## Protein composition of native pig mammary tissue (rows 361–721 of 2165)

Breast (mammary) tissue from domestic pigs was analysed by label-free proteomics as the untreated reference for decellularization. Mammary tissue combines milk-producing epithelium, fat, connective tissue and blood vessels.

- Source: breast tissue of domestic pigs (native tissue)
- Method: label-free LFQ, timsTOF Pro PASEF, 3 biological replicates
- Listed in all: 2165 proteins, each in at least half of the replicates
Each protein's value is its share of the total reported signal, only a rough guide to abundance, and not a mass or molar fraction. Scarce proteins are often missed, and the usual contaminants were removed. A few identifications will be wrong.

LMNB2 (Lamin B2): 530 ppm; GLUD1 (Glutamate dehydrogenase (NAD(P)(+))): 530 ppm; DPT (Dermatopontin): 530 ppm; ACTN1 (Uncharacterized protein): 530 ppm; KNG1 (Kininogen 1): 530 ppm; GNAI2 (G protein subunit alpha i2): 520 ppm; RPS6 (40S ribosomal protein S6): 520 ppm; LCP1 (Lymphocyte cytosolic protein 1): 520 ppm; TCP1 (CCT-alpha): 510 ppm; RPL23 (Large ribosomal subunit protein uL14): 510 ppm; SCGN (Secretagogin): 500 ppm; ETFA (Electron transfer flavoprotein subunit alpha): 500 ppm; YWHAQ (14-3-3 protein theta): 500 ppm; FMOD (Fibromodulin): 500 ppm; PSMB7 (Proteasome subunit beta type-7): 500 ppm; SET (Uncharacterized protein): 500 ppm; CKB (Creatine kinase): 500 ppm; HNRNPA3 (Heterogeneous nuclear ribonucleoprotein A3 isoform a): 490 ppm; ACSS2 (Propionate--CoA ligase): 490 ppm; A0A287BMT4 (Ig-like domain-containing protein): 490 ppm; SEC22B (Uncharacterized protein): 490 ppm; RPL7A (60S ribosomal protein L7a): 490 ppm; HNRNPL (Uncharacterized protein): 490 ppm; AK2 (Adenylate kinase 2, mitochondrial): 490 ppm; HNRNPC (Heterogeneous nuclear ribonucleoproteins C1/C2 isoform X2): 490 ppm; RPS19 (40S ribosomal protein S19): 490 ppm; ALDH1L1 (10-formyltetrahydrofolate dehydrogenase): 490 ppm.
RPL3 (60S ribosomal protein L3): 490 ppm; PCBP1 (Uncharacterized protein): 490 ppm; PDHA1 (Pyruvate dehydrogenase E1 component subunit alpha, somatic form, mitochondrial): 490 ppm; CNDP2 (Carnosine dipeptidase 2): 480 ppm; RAB7A (RAB7A, member RAS oncogene family): 480 ppm; MACROH2A1 (Core histone macro-H2A): 480 ppm; DBN1 (Drebrin 1): 480 ppm; DDOST (Dolichyl-diphosphooligosaccharide--protein glycosyltransferase 48 kDa subunit): 480 ppm; SUGT1 (SGT1 homolog, MIS12 kinetochore complex assembly cochaperone): 480 ppm; DDAH2 (Dimethylargininase): 480 ppm; KCTD12 (Potassium channel tetramerization domain containing 12): 480 ppm; RPL14 (60S ribosomal protein L14): 470 ppm; ANXA4 (Annexin A4): 470 ppm; DHX9 (DEAH box protein 9): 470 ppm; TECR (Very-long-chain enoyl-CoA reductase): 470 ppm; ECHDC1 (Ethylmalonyl-CoA decarboxylase 1): 470 ppm; ACO2 (Aconitate hydratase, mitochondrial): 470 ppm; CFI (Uncharacterized protein): 470 ppm; EEF1B (Elongation factor 1-beta): 460 ppm; NONO (Non-POU domain containing octamer binding): 460 ppm; HNRNPF (Heterogeneous nuclear ribonucleoprotein F): 460 ppm; TUBA1A (Tubulin alpha chain): 460 ppm; PLIN2 (Perilipin): 460 ppm, found in 2 of 3; RPLP2 (60S acidic ribosomal protein P2): 460 ppm; PSME1 (Proteasome activator complex subunit 1): 450 ppm; ALDH6A1 (Aldehyde dehydrogenase 6 family member A1): 450 ppm; KHSRP (KH-type splicing regulatory protein): 450 ppm.
PTBP1 (Polypyrimidine tract-binding protein 1): 450 ppm; PPA2 (Inorganic diphosphatase): 450 ppm; ACTR3 (Actin-like protein 3): 450 ppm; PDIA4 (Protein disulfide-isomerase): 440 ppm; FAH (Fumarylacetoacetase): 440 ppm; ACAA2 (Acetyl-CoA acyltransferase 2): 440 ppm; ACAA1 (3-ketoacyl-CoA thiolase, peroxisomal isoform X1): 440 ppm; SSR4 (Signal sequence receptor subunit delta): 440 ppm; PRXL2A (Peroxiredoxin-like 2 activated in M-CSF stimulated monocytes): 440 ppm; ACY1 (N-acyl-L-amino-acid amidohydrolase): 440 ppm; A0A5G2R7F0 (Glutathione transferase): 430 ppm; RPS9 (40S ribosomal protein S9): 430 ppm; FKBP4 (Peptidylprolyl isomerase): 430 ppm; ANXA11 (Annexin): 430 ppm; RPL17-C18orf32 (60S ribosomal protein L17): 430 ppm; HADHA (Trifunctional enzyme subunit alpha, mitochondrial): 430 ppm; ACTR1A (Alpha-centractin): 430 ppm; ACOT4 (Uncharacterized protein): 430 ppm; COPB2 (Coatomer subunit beta): 430 ppm; RPS4X (40S ribosomal protein S4): 430 ppm; PEPD (Peptidase D): 430 ppm; CORO1C (Coronin): 420 ppm; LTA4H (Leukotriene A(4) hydrolase): 420 ppm; GANAB (Neutral alpha-glucosidase AB): 420 ppm; MTHFD1 (C-1-tetrahydrofolate synthase, cytoplasmic): 420 ppm; DECR1 (2,4-dienoyl-CoA reductase 1): 420 ppm; ARMC10 (Armadillo repeat containing 10): 420 ppm.
ILK (59 kDa serine/threonine-protein kinase): 420 ppm; NUMA1 (Nuclear mitotic apparatus protein 1): 420 ppm; KPNB1 (Importin subunit beta-1): 420 ppm; HNRNPAB (Heterogeneous nuclear ribonucleoprotein A/B isoform b): 420 ppm; A0A287AA42 (Ig-like domain-containing protein): 420 ppm; SOD3 (Superoxide dismutase): 410 ppm; CTNNA1 (Catenin alpha 1): 410 ppm; HNRNPR (Heterogeneous nuclear ribonucleoprotein R): 410 ppm; LRRFIP1 (Uncharacterized protein): 410 ppm, found in 2 of 3; SLC25A11 (Solute carrier family 25 member 11): 410 ppm; PRDX1 (Peroxiredoxin-1): 410 ppm; REEP5 (Receptor expression-enhancing protein): 410 ppm; RPL10A (Ribosomal protein): 400 ppm; PPP2R5A (Serine/threonine-protein phosphatase 2A 56 kDa regulatory subunit): 400 ppm; OAT (Ornithine--oxo-acid aminotransferase): 400 ppm; MYH14 (Myosin heavy chain 14): 400 ppm; DDX17 (RNA helicase): 400 ppm; COL4A1 (Collagen IV NC1 domain-containing protein): 390 ppm; UGDH (UDP-glucose 6-dehydrogenase): 390 ppm; ATP5F1C (ATP synthase subunit gamma): 390 ppm; A0A287AW71 (60S ribosomal protein L9): 390 ppm; SEC13 (GATOR complex protein SEC13): 390 ppm; PYGB (Alpha-1,4 glucan phosphorylase): 390 ppm; CFL2 (Cofilin-2): 390 ppm; NUCB1 (Nucleobindin-1): 390 ppm; ACTR2 (Actin related protein 2): 390 ppm; RPS13 (40S ribosomal protein S13): 380 ppm.
LRPAP1 (Alpha-2-macroglobulin receptor-associated protein): 380 ppm; TUFM (Elongation factor Tu): 380 ppm; MPC2 (Mitochondrial pyruvate carrier): 380 ppm; RPS15A (40S ribosomal protein S15a): 380 ppm; ATP5MF (ATP synthase membrane subunit f): 380 ppm; PSMD5 (26S proteasome non-ATPase regulatory subunit 5): 380 ppm; ELAVL1 (ELAV-like protein): 380 ppm; CBR1 (Carbonyl reductase [NADPH] 1): 380 ppm; TALDO1 (Transaldolase): 380 ppm; AMBP (Protein AMBP): 370 ppm; MATR3 (Uncharacterized protein): 370 ppm; RPL38 (60S ribosomal protein L38): 370 ppm; UQCRC2 (Ubiquinol-cytochrome c reductase core protein 2): 370 ppm; LOC110256000 (Amine oxidase): 370 ppm; GNB2 (G protein subunit beta 2): 370 ppm; RPS17 (Small ribosomal subunit protein eS17): 370 ppm; APMAP (Adipocyte plasma membrane-associated protein): 370 ppm; C1QBP (Complement component 1 Q subcomponent-binding protein, mitochondrial): 370 ppm; LAP3 (Cytosol aminopeptidase): 370 ppm; CLIC4 (Chloride intracellular channel protein): 370 ppm; RSU1 (Ras suppressor protein 1): 370 ppm; SDHA (Succinate dehydrogenase [ubiquinone] flavoprotein subunit, mitochondrial): 370 ppm; DYNC1H1 (Uncharacterized protein): 370 ppm; PXDN (Peroxidase): 370 ppm; COX4I1 (Cytochrome c oxidase subunit 4): 370 ppm; VAMP3 (Vesicle associated membrane protein 3): 370 ppm; RPS11 (40S ribosomal protein S11): 360 ppm.
EFEMP1 (Uncharacterized protein): 360 ppm; RAB11B (Uncharacterized protein): 360 ppm; ADD3 (Adducin 3): 360 ppm; ST13 (TPR_REGION domain-containing protein): 360 ppm; MGST3 (Microsomal glutathione S-transferase 3): 360 ppm; ATP5MG (ATP synthase subunit): 360 ppm; IVD (Butyryl-CoA dehydrogenase): 360 ppm; CCT7 (T-complex protein 1 subunit eta): 360 ppm; C8G (Complement C8 gamma chain): 360 ppm; C1QA (Complement C1q subcomponent subunit A): 360 ppm, found in 2 of 3; MB (Myoglobin): 350 ppm; ILF2 (Interleukin enhancer-binding factor 2): 350 ppm; SLC25A4 (ADP/ATP translocase): 350 ppm; NME1 (Nucleoside diphosphate kinase): 350 ppm; RAB14 (Ras-related protein Rab-14): 350 ppm; CHID1 (Chitinase domain containing 1): 350 ppm; ARL6IP5 (PRA1 family protein): 350 ppm; RNH1 (Ribonuclease inhibitor): 350 ppm; GBE1 (1,4-alpha-glucan branching enzyme): 340 ppm; CCT6A (Uncharacterized protein): 340 ppm; SPR (Sepiapterin reductase): 340 ppm; SNTB2 (Syntrophin beta 2): 340 ppm; NAP1L1 (Nucleosome assembly protein 1 like 1): 340 ppm; KHDRBS1 (KH RNA binding domain containing, signal transduction associated 1): 330 ppm; CSN3 (Kappa-casein): 330 ppm, found in 2 of 3; RPL13A (60S ribosomal protein L13a): 330 ppm; AKR1B1 (Aldo-keto reductase family 1 member B1): 330 ppm.
EZR (Ezrin): 330 ppm; CSN2 (Beta-casein): 330 ppm, found in 2 of 3; CCT8 (CCT-theta): 330 ppm; PROC (Vitamin K-dependent protein C): 330 ppm; LIPE (Hormone-sensitive lipase): 330 ppm; RAB5C (RAB5C, member RAS oncogene family): 330 ppm; RPL19 (60S ribosomal protein L19): 330 ppm; PDCD6IP (BRO1 domain-containing protein): 330 ppm; SNRPD3 (Small nuclear ribonucleoprotein Sm D3): 330 ppm; CAND1 (Cullin associated and neddylation dissociated 1): 320 ppm; LMAN2 (Lectin, mannose binding 2): 320 ppm; PRKAR1A (cAMP-dependent protein kinase type I-alpha regulatory subunit): 320 ppm; RPL28 (60S ribosomal protein L28): 320 ppm; RBP4 (Retinol-binding protein): 320 ppm; PPP2CB (Serine/threonine-protein phosphatase): 320 ppm; RPL37A (Ribosomal protein L37a): 320 ppm; CAPG (Macrophage-capping protein): 320 ppm; FKBP10 (Peptidylprolyl isomerase): 320 ppm; PCNA (Proliferating cell nuclear antigen): 320 ppm; PPP2R1A (Serine/threonine-protein phosphatase 2A 65 kDa regulatory subunit A alpha isoform): 320 ppm; MFAP5 (Microfibril associated protein 5): 320 ppm, found in 2 of 3; LMAN1 (Lectin, mannose binding 1): 320 ppm; HSD17B10 (Hydroxysteroid 17-beta dehydrogenase 10): 320 ppm; MGST1 (Microsomal glutathione S-transferase 1): 320 ppm; ANXA7 (Annexin): 320 ppm; BSG (Basigin): 310 ppm; A0A287A3T6 (Ig-like domain-containing protein): 310 ppm.
RPL24 (TRASH domain-containing protein): 310 ppm; RPL31 (Large ribosomal subunit protein eL31): 310 ppm; NDUFA4 (Cytochrome c oxidase subunit NDUFA4): 310 ppm; MIF (Macrophage migration inhibitory factor): 310 ppm; STAT1 (Signal transducer and activator of transcription 1): 310 ppm; AP2A1 (AP-2 complex subunit alpha): 310 ppm; ALDH7A1 (Aldehyde dehydrogenase 7 family member A1): 310 ppm; CNN1 (Calponin-1): 310 ppm; QSOX1 (Sulfhydryl oxidase): 310 ppm; RPS2 (40S ribosomal protein S2): 310 ppm; ARCN1 (Coatomer subunit delta): 310 ppm; HNRNPUL2 (Heterogeneous nuclear ribonucleoprotein U like 2): 310 ppm; RPL21 (Large ribosomal subunit protein eL21): 310 ppm; MGAM (Maltase-glucoamylase): 300 ppm; PFKM (ATP-dependent 6-phosphofructokinase): 300 ppm; RCN2 (Reticulocalbin 2): 300 ppm; GOT1 (Aspartate aminotransferase, cytoplasmic): 300 ppm; ACADL (Long-chain specific acyl-CoA dehydrogenase, mitochondrial): 300 ppm; UTRN (Utrophin): 300 ppm; CBX5 (Chromobox 5): 300 ppm; NDUFS1 (NADH:ubiquinone oxidoreductase core subunit S1): 300 ppm; ESYT1 (Extended synaptotagmin 1): 300 ppm; YWHAH (Tyrosine 3-monooxygenase/tryptophan 5-monooxygenase activation protein eta): 300 ppm; SF3B3 (Splicing factor 3B subunit 3): 300 ppm; GYS1 (Glycogen [starch] synthase): 300 ppm; MAOA (Amine oxidase): 300 ppm; F9 (Coagulation factor IX): 300 ppm, found in 2 of 3.
SDHB (Succinate dehydrogenase [ubiquinone] iron-sulfur subunit, mitochondrial): 300 ppm; SURF4 (Surfeit locus protein 4): 300 ppm; GIMAP4 (GTPase IMAP family member 4): 300 ppm; EPB41L2 (Band 4.1-like protein 2 isoform a): 300 ppm; AFM (Afamin): 300 ppm; EPRS1 (Glutamyl-tRNA synthetase): 300 ppm; PCMT1 (Protein-L-isoaspartate(D-aspartate) O-methyltransferase): 290 ppm; FERMT2 (Fermitin family member 2): 290 ppm; APOA4 (Apolipoprotein A-IV): 290 ppm; UGGT1 (UDP-glucose glycoprotein glucosyltransferase 1): 290 ppm; ACAT1 (Acetyl-CoA acetyltransferase 1): 290 ppm; LSS (Terpene cyclase/mutase family member): 290 ppm; EIF4A2 (RNA helicase): 290 ppm; USP5 (Ubiquitin carboxyl-terminal hydrolase): 290 ppm; CPSF7 (Cleavage and polyadenylation specific factor 7): 290 ppm, found in 2 of 3; CYB5A (Cytochrome b5): 290 ppm; ATP2A2 (Sarcoplasmic/endoplasmic reticulum calcium ATPase 2): 290 ppm; DLST (Dihydrolipoyllysine-residue succinyltransferase component of 2-oxoglutarate dehydrogenase complex, mitochondrial): 290 ppm; SUCLG1 (Succinate--CoA ligase): 290 ppm; MMP2 (72 kDa gelatinase): 290 ppm; COMT (Catechol O-methyltransferase): 290 ppm; IKBIP (Inhibitor of nuclear factor kappa-B kinase-interacting protein isoform 1): 280 ppm; HNRNPUL1 (Heterogeneous nuclear ribonucleoprotein U like 1): 280 ppm; DHRS7 (Dehydrogenase/reductase 7): 280 ppm; SRSF2 (Serine/arginine-rich splicing factor 2): 280 ppm; PCBP2 (Uncharacterized protein): 280 ppm; PSMA7 (Proteasome subunit alpha type): 280 ppm.
PHB (Prohibitin): 280 ppm; PTGIS (Prostacyclin synthase): 280 ppm; SEC23A (Protein transport protein SEC23): 280 ppm; PSMA4 (Proteasome subunit beta): 280 ppm; GDI1 (Rab GDP dissociation inhibitor): 280 ppm; PIGR (Polymeric immunoglobulin receptor): 280 ppm, found in 2 of 3; PHB2 (Prohibitin): 280 ppm; RBBP4 (Histone-binding protein RBBP4): 280 ppm; TINAGL1 (Tubulointerstitial nephritis antigen like 1): 280 ppm; MARCKS (Myristoylated alanine rich protein kinase C substrate): 280 ppm; MPZ (Myelin peripheral protein): 280 ppm, found in 2 of 3; SLC25A3 (Solute carrier family 25 member 3): 280 ppm; COPA (Coatomer subunit alpha): 280 ppm; CCT4 (T-complex protein 1 subunit delta): 280 ppm; RDX (Radixin): 280 ppm; COPB1 (Coatomer subunit beta): 280 ppm; EPHX1 (Epoxide hydrolase): 270 ppm; PGRMC1 (Membrane-associated progesterone receptor component 1): 270 ppm; NDUFV1 (NADH dehydrogenase [ubiquinone] flavoprotein 1, mitochondrial): 270 ppm; SEPTIN7 (Septin): 270 ppm; PGM3 (Phosphoacetylglucosamine mutase): 270 ppm; SEPTIN9 (Septin 9): 270 ppm; SARS1 (Seryl-tRNA synthetase): 270 ppm; CTSB (Cathepsin B): 270 ppm; HNRNPDL (Heterogeneous nuclear ribonucleoprotein D-like isoform a): 270 ppm; CAPZA2 (F-actin-capping protein subunit alpha-2): 270 ppm; RPL15 (Ribosomal protein L15): 270 ppm.
COL7A1 (Uncharacterized protein): 270 ppm; RPL27 (Large ribosomal subunit protein eL27): 270 ppm; RPS7 (40S ribosomal protein S7): 270 ppm; DCTN1 (Dynactin subunit 1): 260 ppm; RAB2A (RAB2A, member RAS oncogene family): 260 ppm; PTMA (Uncharacterized protein): 260 ppm; SKP1 (S-phase kinase-associated protein 1): 260 ppm; YBX1 (Y-box binding protein 1): 260 ppm; TUBA4A (Tubulin alpha chain): 260 ppm; PUF60 (60 kDa poly(U)-binding-splicing factor): 260 ppm; CDC42 (Cell division control protein 42 homolog): 260 ppm; DDX39B (Spliceosome RNA helicase DDX39B): 260 ppm; DLD (Dihydrolipoyl dehydrogenase): 260 ppm; PRKAR2B (Protein kinase cAMP-dependent type II regulatory subunit beta): 260 ppm; RPL8 (60S ribosomal protein L8): 260 ppm; RDH5 (Retinol dehydrogenase 5): 250 ppm, found in 2 of 3; AHCYL1 (Adenosylhomocysteinase like 1): 250 ppm; MYADM (Myeloid associated differentiation marker): 250 ppm; RABEP2 (Rab GTPase-binding effector protein 2): 250 ppm, found in 2 of 3; CRYL1 (Lambda-crystallin homolog): 250 ppm; TRIM28 (Tripartite motif containing 28): 250 ppm; FARSA (Phenylalanine--tRNA ligase): 250 ppm; U2AF2 (U2 snRNP auxiliary factor large subunit): 250 ppm; CAV2 (Caveolin-2): 250 ppm; RPL23A (Ribosomal protein L23a): 250 ppm; SSB (Lupus La protein): 250 ppm; NACA (NAC-A/B domain-containing protein): 250 ppm.
PFKL (6-phosphofructokinase): 250 ppm; H1-0 (Histone H1.0): 250 ppm; NAPA (NSF attachment protein alpha): 250 ppm; GOT2 (Aspartate aminotransferase, mitochondrial): 250 ppm; PSAT1 (Phosphohydroxythreonine aminotransferase): 250 ppm; GAA (Glucosidase alpha, acid): 250 ppm; QDPR (Dihydropteridine reductase): 250 ppm; GNG2 (Guanine nucleotide-binding protein subunit gamma): 240 ppm; KDSR (Uncharacterized protein): 240 ppm, found in 2 of 3; ERH (Enhancer of rudimentary homolog): 240 ppm; SYPL1 (MARVEL domain-containing protein): 240 ppm; HDGF (Heparin binding growth factor): 240 ppm; RPLP1 (60S acidic ribosomal protein P1): 240 ppm; RPL30 (60S ribosomal protein L30): 240 ppm; PRKAR2A (cAMP-dependent protein kinase type II-alpha regulatory subunit): 240 ppm; ATP5ME (ATP synthase F(0) complex subunit e, mitochondrial): 240 ppm; TST (Sulfurtransferase): 240 ppm; PDCD6 (Programmed cell death 6): 240 ppm; ATIC (5-aminoimidazole-4-carboxamide ribonucleotide formyltransferase): 240 ppm; ANP32A (Acidic leucine-rich nuclear phosphoprotein 32 family member A): 240 ppm; ETFDH (Electron transfer flavoprotein-ubiquinone oxidoreductase): 240 ppm; BPHL (Biphenyl hydrolase like): 240 ppm; SERPINB1 (Leukocyte elastase inhibitor): 240 ppm; MTAP (S-methyl-5-thioadenosine phosphorylase): 240 ppm; FCN2 (Ficolin-2): 240 ppm; MAP1B (Microtubule associated protein 1B): 240 ppm; EIF5A (Eukaryotic translation initiation factor 5A): 240 ppm.
CAPN1 (Calpain-1 catalytic subunit): 240 ppm; DYNC1I2 (Dynein cytoplasmic 1 intermediate chain 2): 240 ppm; ALDH2 (Aldehyde dehydrogenase, mitochondrial): 240 ppm; ICMT (Protein-S-isoprenylcysteine O-methyltransferase): 230 ppm; PSMC5 (26S proteasome regulatory subunit 8): 230 ppm; ARPC4 (Actin-related protein 2/3 complex subunit 4): 230 ppm; UBE2N (UBC core domain-containing protein): 230 ppm; PRDX4 (Peroxiredoxin-4): 230 ppm; ALDH3A2 (Aldehyde dehydrogenase): 230 ppm; NPEPPS (Aminopeptidase): 230 ppm; ATP6V1A (H(+)-transporting two-sector ATPase): 230 ppm; C8B (Complement component 8 subunit beta): 230 ppm; SERPING1 (Serpin family G member 1): 230 ppm; PRMT1 (Protein arginine methyltransferase 1): 230 ppm; RPS26 (Small ribosomal subunit protein eS26): 230 ppm; FUS (FUS RNA binding protein): 230 ppm; CAPNS1 (Calpain small subunit 1): 230 ppm; NUDT3 (S10_plectin domain-containing protein): 230 ppm; DARS1 (Aspartate--tRNA ligase, cytoplasmic): 230 ppm; PPA1 (Inorganic diphosphatase): 230 ppm; PPIC (Peptidyl-prolyl cis-trans isomerase): 230 ppm; PARVA (Parvin alpha): 230 ppm; SUB1 (Activated RNA polymerase II transcriptional coactivator p15): 230 ppm; ATP5MK (ATP synthase membrane subunit DAPIT): 220 ppm; DCXR (Dicarbonyl and L-xylulose reductase): 220 ppm; HSPA4 (Heat shock 70 kDa protein 4): 220 ppm; AK4 (Adenylate kinase 4, mitochondrial): 220 ppm.
COPE (Coatomer subunit epsilon): 220 ppm; CD59 (CD59 glycoprotein): 220 ppm; CLTA (Clathrin light chain): 220 ppm, found in 2 of 3; ITGA7 (Integrin subunit alpha 7): 220 ppm; CAPZB (F-actin-capping protein subunit beta): 220 ppm; OGDH (2-oxoglutarate dehydrogenase, mitochondrial): 220 ppm; SPARC (SPARC): 220 ppm; NDUFS8 (Complex I-23kD): 220 ppm; COL15A1 (Collagen type XV alpha 1 chain): 220 ppm; SQOR (Pyr_redox_2 domain-containing protein): 220 ppm.